## RpS7 (Small ribosomal subunit protein eS7) in Anopheles gambiae

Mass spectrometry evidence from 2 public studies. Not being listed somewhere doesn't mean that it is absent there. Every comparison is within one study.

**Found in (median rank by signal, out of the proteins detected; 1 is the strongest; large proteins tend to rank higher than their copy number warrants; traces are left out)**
- salivary gland (Anopheles gambiae with Plasmodium berghei) [#57 of 3000 (1 study)]
- salivary gland [#60 of 2600 (1 study)]
- Ag55 cells (Anopheles gambiae with Autographa californica multiple nucleopolyhedrovirus) [#100 of 1300 (1 study)]